PF3D7_0710100, Uncharacterized protein, Plasmodium falciparum

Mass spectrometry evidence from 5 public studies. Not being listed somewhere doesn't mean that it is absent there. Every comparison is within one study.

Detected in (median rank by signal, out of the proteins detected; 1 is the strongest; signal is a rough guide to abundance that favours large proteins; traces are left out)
* gametocytes — no. 540 of 4300 (1 study)
* cultured cells — no. 1400 of 3800 (2 studies, 900 to 1900)
* cultured cells (Plasmodium falciparum with Homo sapiens) — no. 1200 of 2500 (1 study)
* stage V gametocytes — no. 1200 of 2300 (1 study)
* asexual blood stage (Plasmodium falciparum with Homo sapiens) — no. 2200 of 5900 (1 study)